## CBX3 – Chromobox protein homolog 3, Homo sapiens (entries 1 to 298 of 1193)

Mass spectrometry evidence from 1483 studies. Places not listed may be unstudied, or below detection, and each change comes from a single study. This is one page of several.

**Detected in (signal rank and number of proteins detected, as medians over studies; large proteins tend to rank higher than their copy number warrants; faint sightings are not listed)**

  SK-BR-3 cells | rank 88 of 5600 (3 studies, 73 to 930)
  blastocyst | rank 120 of 5800 (1 study)
  B-ALL cells | rank 71 of 1800 (1 study)
  451Lu cells | rank 110 of 4000 (1 study)
  colon cancer cells | rank 140 of 6100 (1 study)
  Huh7 cells (Homo sapiens with Dengue virus) | rank 75 of 1800 (1 study)
  NLF cells | rank 100 of 3600 (1 study)
  H1975 cells | rank 110 of 3000 (1 study)
  telencephalic organoids | rank 160 of 5900 (1 study)
  Huh7 cells (Homo sapiens with Poliovirus) | rank 88 of 1800 (1 study)
  BeWo b30 cells | rank 140 of 4000 (1 study)
  double-positive cells | rank 170 of 5800 (1 study)
  peripheral blood AML blasts | rank 170 of 5500 (1 study)
  MD55A3 cells | rank 200 of 7700 (1 study)
  KYSE-270 cells | rank 210 of 8300 (1 study)
  neurons | rank 180 of 5800 (1 study)
  peripheral blood leukemia cells | rank 180 of 5600 (3 studies, 160 to 220)
  mobilized peripheral blood CD34+ cells | rank 230 of 8300 (1 study)
  SK-N-BE(2)-C cells | rank 180 of 4700 (1 study)
  CD34+ bone marrow cells | rank 180 of 4100 (1 study)
  HEK293T cells (Homo sapiens with Severe acute respiratory syndrome coronavirus 2) | rank 200 of 5200 (1 study)
  Flp-In T-REx 293 cells | rank 260 of 8300 (1 study)
  BLM cells | rank 250 of 7700 (1 study)
  pancreatic cancer cell lines | rank 170 of 3500 (1 study)
  A375R cells | rank 220 of 5600 (1 study)
  Huh7 cells (Homo sapiens with Zika virus) | rank 130 of 1800 (1 study)
  LN-18 cells | rank 140 of 2300 (1 study)
  IMR-32 cells | rank 170 of 3200 (1 study)
  leukemic stem/progenitor cells | rank 270 of 7800 (1 study)
  SU.86.86 cells | rank 280 of 7900 (1 study)
  NBL-S cells | rank 190 of 3900 (1 study)
  peripheral blood leukocytes | rank 200 of 4100 (1 study)
  HPB-ALL cells | rank 180 of 3200 (1 study)
  thymus | rank 180 of 3100 (1 study)
  hESC-derived organoids | rank 270 of 7200 (1 study)
  kidney organoids | rank 200 of 3800 (2 studies, 140 to 260)
  neural progenitor cells | rank 250 of 5700 (5 studies, 120 to 640)
  T-ALL cells | rank 230 of 4800 (2 studies, 170 to 280)
  EBC-1 cells | rank 230 of 5000 (2 studies, 210 to 260)
  BT40 cells | rank 220 of 4600 (1 study)
  imBMEP-A cells | rank 200 of 3500 (1 study)
  U1 cells (Homo sapiens with Human immunodeficiency virus 1) | rank 270 of 6400 (1 study)
  MOLT-4 cells | rank 250 of 5600 (2 studies, 220 to 280)
  skin-derived mast cells | rank 220 of 4100 (1 study)
  metastatic pancreatic ductal adenocarcinoma tumor | rank 280 of 7000 (1 study)
  VCaP cells | rank 270 of 6300 (2 studies, 230 to 310)
  trophectoderm-like cells | rank 320 of 8600 (1 study)
  NALM-6 cells | rank 310 of 8100 (1 study)
  iPSC-derived midbrain progenitor cells | rank 280 of 6700 (1 study)
  SK-MEL-147 cells | rank 310 of 8000 (1 study)
  KMS-34 cells | rank 240 of 4700 (1 study)
  CHME3 cells | rank 220 of 3800 (1 study)
  SUP-T1 cells | rank 180 of 2700 (2 studies, 160 to 210)
  melanoma tumor | rank 190 of 2700 (1 study)
  HGEK-16 gingival keratinocytes | rank 200 of 3100 (1 study)
  breast cell lines | rank 180 of 2300 (1 study)
  LOUCY cells | rank 220 of 3600 (1 study)
  SeAx cells | rank 220 of 3500 (1 study)
  HGEK-16 gingival keratinocytes (Homo sapiens with Aggregatibacter aphrophilus with Aggregatibacter actinomycetemcomitans) | rank 220 of 3300 (1 study)
  hematopoietic stem cells | rank 220 of 3500 (1 study)
  HK-2 cells | rank 260 of 4600 (2 studies, 110 to 410)
  IGROV1 cells | rank 280 of 5200 (1 study)
  BEAS-2B cells | rank 190 of 2500 (3 studies, 78 to 3300)
  QH cells | rank 230 of 3500 (1 study)
  T-REx-293 cells | rank 330 of 7100 (2 studies, 290 to 370)
  HEK293 Flp-In cells | rank 370 of 8400 (1 study)
  diffuse intrinsic pontine glioma cells | rank 210 of 2600 (1 study)
  SK-MEL-239 cells | rank 280 of 4700 (1 study)
  A431 cells | rank 320 of 6200 (4 studies, 300 to 390)
  Jurkat cells | rank 310 of 5600 (19 studies, middle half 260 to 610)
  NCI-H292 cells | rank 320 of 6000 (1 study)
  ALL-SIL cells | rank 240 of 3300 (1 study)
  U-937 cells | rank 290 of 4900 (7 studies, 79 to 1000)
  SW620 cells | rank 290 of 5000 (6 studies, 200 to 580)
  RPMI-8226 cells | rank 290 of 4900 (3 studies, 280 to 350)
  PL-21 cells | rank 320 of 5700 (1 study)
  CCRF-CEM cells | rank 250 of 3600 (1 study)
  MCF7 cells | rank 270 of 4100 (38 studies, middle half 170 to 510)
  OMM2.5 cells | rank 240 of 3400 (1 study)
  OCI-AML2 cells | rank 310 of 5200 (2 studies, 300 to 310)
  lymphoma cell lines | rank 410 of 9100 (1 study)
  H4 cells | rank 300 of 5100 (1 study)
  SET-2 cells | rank 330 of 5900 (1 study)
  LNCaP AI cells | rank 350 of 6700 (1 study)
  gastric cancer cell lines | rank 370 of 7500 (1 study)
  A549-ACE2 cells (Homo sapiens with Severe acute respiratory syndrome-related coronavirus) | rank 330 of 5700 (1 study)
  P12-ICHIKAWA cells | rank 250 of 3300 (1 study)
  SW480 cells | rank 350 of 6500 (9 studies, middle half 260 to 380)
  OCI-AML3 cells | rank 290 of 4300 (3 studies, 220 to 500)
  OPM-2 cells | rank 400 of 8100 (1 study)
  SK-MEL-2 cells | rank 360 of 6600 (1 study)
  OMM2.3 cells | rank 260 of 3300 (1 study)
  MOLT-16 cells | rank 260 of 3400 (1 study)
  NT2 cells | rank 350 of 6100 (2 studies, 250 to 440)
  HGEK-16 gingival keratinocytes (Homo sapiens with Aggregatibacter aphrophilus) | rank 260 of 3300 (1 study)
  HMEC-1 cells | rank 260 of 3300 (1 study)
  umbilical cord blood | rank 210 of 2200 (1 study)
  ventricular zone | rank 230 of 2600 (1 study)
  PEER cells | rank 270 of 3400 (1 study)
  low-density neutrophils | rank 260 of 3200 (1 study)
  PEO1 cells | rank 370 of 6300 (1 study)
  LP-1 cells | rank 420 of 8100 (1 study)
  CD4+ T cells | rank 340 of 5200 (4 studies, 270 to 580)
  H441 cells | rank 410 of 7600 (3 studies, 340 to 1300)
  HGEK-16 gingival keratinocytes (Homo sapiens with Aggregatibacter actinomycetemcomitans) | rank 280 of 3300 (1 study)
  Expi293F cells | rank 280 of 3400 (1 study)
  NCI-H1975 cells | rank 360 of 5500 (2 studies, 270 to 440)
  293T cells (Homo sapiens with Severe acute respiratory syndrome coronavirus 2) | rank 420 of 7600 (1 study)
  HT-1080 cells | rank 340 of 5000 (5 studies, 220 to 1200)
  KARPAS-45 cells | rank 280 of 3400 (1 study)
  neuroblastoma cells | rank 200 of 1600 (3 studies, 180 to 540)
  HEL92.1.7 cells | rank 380 of 5800 (1 study)
  jejunal enteroids | rank 410 of 6700 (1 study)
  HCT116 cells | rank 360 of 5100 (34 studies, middle half 250 to 480)
  patient-derived glioblastoma cells | rank 320 of 4100 (1 study)
  HUVEC-CS cells | rank 390 of 5900 (1 study)
  DLD-1 cells | rank 320 of 3800 (9 studies, middle half 280 to 420)
  K562 cells | rank 390 of 5900 (24 studies, middle half 300 to 600)
  LS174T cells | rank 350 of 4700 (2 studies, 320 to 380)
  mammary epithelial and breast cancer cell lines | rank 340 of 4300 (1 study)
  OVCAR-3 cells | rank 440 of 7300 (3 studies, 210 to 690)
  hTERT RPE-1 cells | rank 440 of 7100 (3 studies, 350 to 1700)
  frontal lobe | rank 290 of 3000 (1 study)
  neural stem cells | rank 480 of 8400 (2 studies, 210 to 750)
  HSB-2 cells | rank 300 of 3300 (1 study)
  SUM159PT cells | rank 390 of 5600 (6 studies, 200 to 1900)
  OE33 cells | rank 360 of 4600 (2 studies, 110 to 610)
  1411H cells | rank 240 of 2100 (1 study)
  SH-SY5Y cells | rank 450 of 7100 (16 studies, middle half 310 to 710)
  HMC3 cells | rank 480 of 8100 (2 studies, 430 to 540)
  teratoma | rank 320 of 3400 (1 study)
  BE(2)-C cells | rank 400 of 5400 (2 studies, 210 to 590)
  ME-1 cells | rank 410 of 5800 (1 study)
  MM.1S cells | rank 410 of 5600 (8 studies, middle half 300 to 570)
  A375 cells | rank 410 of 5600 (16 studies, middle half 230 to 520)
  OVCAR-8 cells | rank 420 of 6000 (3 studies, 240 to 540)
  HD-MB03 cells | rank 360 of 4300 (2 studies, 320 to 400)
  MDA-MB-468 cells | rank 410 of 5600 (5 studies, 340 to 1300)
  Flp-In 293 cells | rank 480 of 7700 (1 study)
  KG-1a cells | rank 430 of 6000 (1 study)
  LN-229 cells | rank 250 of 2000 (2 studies, 180 to 310)
  NCI-H1650 cells | rank 320 of 3300 (1 study)
  PLB-985 cells | rank 430 of 5900 (1 study)
  MDA-MB-436 cells | rank 230 of 1600 (1 study)
  GAMG cells | rank 470 of 7000 (2 studies, 400 to 530)
  THP-1 cells | rank 380 of 4600 (18 studies, middle half 280 to 570)
  QBI-293 cells | rank 470 of 7000 (1 study)
  embryonic stem cells | rank 480 of 7100 (6 studies, 310 to 1600)
  cortical plate | rank 290 of 2600 (1 study)
  NB4 cells | rank 400 of 4900 (2 studies, 390 to 410)
  H1944 cells | rank 290 of 2700 (1 study)
  GP2d cells | rank 450 of 6200 (1 study)
  AML cells | rank 440 of 5800 (4 studies, 210 to 520)
  KG-1 cells | rank 450 of 6000 (1 study)
  JJN-3 cells | rank 530 of 8400 (1 study)
  C1R cells | rank 270 of 2200 (1 study)
  ERα-CALUX cells | rank 400 of 4700 (1 study)
  Huh7 cells (Homo sapiens with SARS coronavirus) | rank 470 of 6500 (1 study)
  A549-ACE2 cells (Homo sapiens with Severe acute respiratory syndrome coronavirus 2) | rank 440 of 5700 (3 studies, 310 to 2200)
  COR-L24 cells | rank 540 of 8500 (1 study)
  WM239A cells | rank 500 of 7200 (1 study)
  astrocytes (Homo sapiens with Human immunodeficiency virus 1 with Severe acute respiratory syndrome coronavirus 2) | rank 440 of 5600 (1 study)
  A2780 cells | rank 460 of 6100 (4 studies, 290 to 890)
  WM989-A6-G3 cells | rank 100 of 280 (1 study)
  Ramos cells | rank 400 of 4500 (5 studies, 290 to 820)
  ACHN cells | rank 350 of 3400 (1 study)
  HEK293 cells | rank 440 of 5400 (51 studies, middle half 300 to 660)
  AMO-1 cells | rank 380 of 3900 (2 studies, 210 to 540)
  A549-ACE2 cells | rank 450 of 5700 (3 studies, 310 to 2000)
  RS4;11 cells | rank 460 of 5800 (1 study)
  HBEC3-KT cells | rank 410 of 4600 (1 study)
  chorionic villus | rank 160 of 680 (1 study)
  AGS cells | rank 440 of 5300 (3 studies, 430 to 620)
  KM12SM cells | rank 500 of 6700 (1 study)
  RCC4 cells | rank 490 of 6300 (1 study)
  MOLM-13 cells | rank 430 of 4800 (4 studies, 160 to 950)
  memory T cells | rank 460 of 5500 (1 study)
  induced regulatory T cells | rank 360 of 3500 (1 study)
  NIH:OVCAR-3 cells | rank 430 of 4900 (1 study)
  Huh7 cells (Homo sapiens with Severe acute respiratory syndrome coronavirus 2) | rank 470 of 5900 (2 studies, 390 to 560)
  U251 cells | rank 450 of 5400 (3 studies, 400 to 1300)
  hepatic progenitor cells | rank 360 of 3400 (1 study)
  OV231 cells | rank 520 of 7200 (1 study)
  OCI-AML5 cells | rank 480 of 5900 (1 study)
  ML-2 cells | rank 470 of 5800 (1 study)
  SW48 cells | rank 360 of 3400 (1 study)
  SIG-M5 cells | rank 480 of 5800 (1 study)
  T2 cells | rank 430 of 4700 (1 study)
  iPSC-derived cardiomyocyte differentiation culture | rank 410 of 4400 (1 study)
  ES-2 cells | rank 430 of 4800 (1 study)
  CD34+ hematopoietic stem/progenitor cells | rank 520 of 7000 (1 study)
  Huh7 xenograft tumor (Homo sapiens with Mus musculus) | rank 420 of 4400 (1 study)
  KM12C cells | rank 520 of 6800 (1 study)
  22Rv1 cells | rank 450 of 5100 (9 studies, middle half 360 to 570)
  intermediate monocytes | rank 410 of 4100 (1 study)
  786-O cells | rank 300 of 2200 (1 study)
  293T cells | rank 470 of 5400 (2 studies, 400 to 540)
  SD-1 cells | rank 480 of 5700 (1 study)
  pluripotent stem cells | rank 480 of 5600 (1 study)
  activated CD4+ T cells | rank 380 of 3400 (1 study)
  HMy2.C1R cells | rank 570 of 7700 (1 study)
  MKN cells | rank 300 of 2200 (1 study)
  naive T cells | rank 480 of 5400 (1 study)
  Kasumi-1 cells | rank 440 of 4500 (3 studies, 420 to 510)
  T cells | rank 400 of 3700 (7 studies, 230 to 650)
  A-498 cells | rank 480 of 5300 (2 studies, 200 to 760)
  Caki-2 cells | rank 300 of 2100 (2 studies)
  H460 cells | rank 450 of 4800 (2 studies, 270 to 640)
  SKM-1 cells | rank 510 of 6000 (1 study)
  microglia | rank 560 of 7200 (1 study)
  UT-7 cells | rank 500 of 5900 (1 study)
  SEM cells | rank 590 of 8100 (1 study)
  MV4-11 cells | rank 520 of 6300 (6 studies, 220 to 3900)
  Huh-7 Lunet cells | rank 340 of 2700 (1 study)
  HT-29 cells | rank 560 of 7100 (6 studies, 210 to 770)
  MelJuSo cells | rank 470 of 5000 (2 studies, 380 to 560)
  regulatory T cells | rank 370 of 3100 (1 study)
  hepatocyte-like cells | rank 380 of 3300 (1 study)
  JSQ-3 cells | rank 380 of 3300 (1 study)
  colon organoids | rank 470 of 4800 (2 studies, 220 to 710)
  WM-266-4 cells | rank 330 of 2500 (1 study)
  luminal progenitor cells | rank 510 of 5800 (1 study)
  prostate cancer cells | rank 450 of 4500 (4 studies, 370 to 510)
  PANC-1 and stellate cell co-culture | rank 320 of 2200 (1 study)
  HCT-15 cells | rank 520 of 5900 (2 studies, 100 to 940)
  HK-2 cells (Homo sapiens with Severe acute respiratory syndrome coronavirus 2) | rank 450 of 4300 (1 study)
  Burkitt lymphoma tumor | rank 470 of 4900 (1 study)
  HEK293T cells | rank 470 of 4700 (50 studies, middle half 300 to 700)
  patient-derived tumoroids | rank 560 of 6600 (1 study)
  H9 embryonic stem cells | rank 460 of 4600 (1 study)
  MIA PaCa-2 cells | rank 490 of 5100 (13 studies, middle half 450 to 520)
  Huh7 cells | rank 570 of 6900 (13 studies, middle half 330 to 710)
  SK-N-SH cells | rank 400 of 3300 (1 study)
  induced pluripotent stem cells | rank 580 of 7000 (20 studies, middle half 370 to 790)
  HEL cells | rank 520 of 5500 (1 study)
  BT-474 cells | rank 530 of 5800 (4 studies, 290 to 1800)
  SCC61 cells | rank 400 of 3300 (1 study)
  Ishikawa cells | rank 510 of 5400 (2 studies, 200 to 820)
  EOL-1 cells | rank 540 of 5900 (1 study)
  HL-60 cells | rank 470 of 4600 (6 studies, 140 to 620)
  A431/CCKBR cells | rank 420 of 3500 (1 study)
  A1847 cells | rank 470 of 4400 (1 study)
  bone marrow | rank 440 of 3800 (2 studies, 350 to 530)
  WPMY-1 cells | rank 390 of 3100 (1 study)
  Mono-Mac-6 cells | rank 550 of 6000 (1 study)
  conventional CD4+ T cells | rank 390 of 3000 (1 study)
  LS1034 cells | rank 640 of 7900 (1 study)
  astrocytes (Homo sapiens with Severe acute respiratory syndrome coronavirus 2) | rank 540 of 5600 (1 study)
  DKFZ-BT40 cells | rank 550 of 5600 (1 study)
  neural stem cell spheroids | rank 380 of 2600 (1 study)
  CD8+ T cell clones | rank 390 of 2800 (1 study)
  HCA2 fibroblasts | rank 320 of 2000 (1 study)
  iPSC-derived podocytes | rank 430 of 3400 (1 study)
  LM3 cells | rank 530 of 5300 (1 study)
  SUIT-2 cells | rank 350 of 2300 (2 studies, 320 to 390)
  acute myeloid leukemia cells | rank 480 of 4300 (1 study)
  HCC1937 cells | rank 470 of 4100 (1 study)
  neutrophils | rank 400 of 2900 (5 studies, 210 to 560)
  OV81.2 cells | rank 630 of 7200 (1 study)
  pericytes (Homo sapiens with Severe acute respiratory syndrome coronavirus 2) | rank 600 of 6500 (1 study)
  iPSC-derived retinal pigment epithelium | rank 650 of 7600 (1 study)
  ChiPS4 cells | rank 470 of 3900 (1 study)
  NCH82 cells | rank 380 of 2600 (1 study)
  LPS141 cells | rank 620 of 6600 (1 study)
  tumor interstitial fluid | rank 360 of 2200 (1 study)
  DAOY cells | rank 580 of 5900 (2 studies, 220 to 950)
  SW480 and SW620 cells | rank 460 of 3700 (1 study)
  RKO cells | rank 550 of 5200 (9 studies, middle half 380 to 570)
  differentiated SH-SY5Y cells | rank 280 of 1300 (1 study)
  prostate cancer organoids | rank 640 of 7100 (1 study)
  Panc-1 cells | rank 560 of 5300 (9 studies, middle half 410 to 780)
  ECRF24 cells | rank 440 of 3300 (1 study)
  lentoid bodies | rank 720 of 8700 (1 study)
  CD3+ T cells | rank 430 of 3100 (1 study)
  endometrium | rank 490 of 4000 (1 study)
  1BR3-hTERT cells | rank 670 of 7400 (1 study)
  OVSAHO cells | rank 550 of 5000 (1 study)
  epithelial cells | rank 420 of 2900 (1 study)
  pancreatic cancer cells | rank 620 of 6300 (3 studies, 510 to 650)
  skeletal muscle organoids | rank 240 of 920 (1 study)
  JeKo-1 cells | rank 580 of 5500 (1 study)
  CuFi-5 cells | rank 480 of 3700 (1 study)
  MEL202 R625G-DEG cells | rank 700 of 7900 (1 study)
  BT-20 cells | rank 620 of 6000 (2 studies, 540 to 700)
  SQ20B cells | rank 450 of 3200 (1 study)
  MDA-MB-435 cells | rank 360 of 2000 (1 study)
  RD cells | rank 700 of 7700 (2 studies, 370 to 1000)
  NCI-H1568 cells | rank 680 of 7200 (1 study)
  tumor pericytes | rank 600 of 5600 (1 study)
  WaGa cells (Homo sapiens with Merkel cell polyomavirus) | rank 520 of 4200 (1 study)
  Ewing sarcoma xenograft tumors (Homo sapiens with Mus musculus) | rank 600 of 5600 (1 study)
  A549 cells | rank 630 of 6200 (31 studies, middle half 520 to 880)
  NUGC cells | rank 380 of 2200 (1 study)
  adipose-derived stem cells | rank 450 of 3100 (1 study)
  TEX cells | rank 670 of 6800 (1 study)
  CD4+CCR6+ T cells | rank 580 of 5000 (1 study)
  trophectoderm stem cells | rank 450 of 3000 (1 study)
  SK-OV-3 cells | rank 480 of 3400 (6 studies, 140 to 790)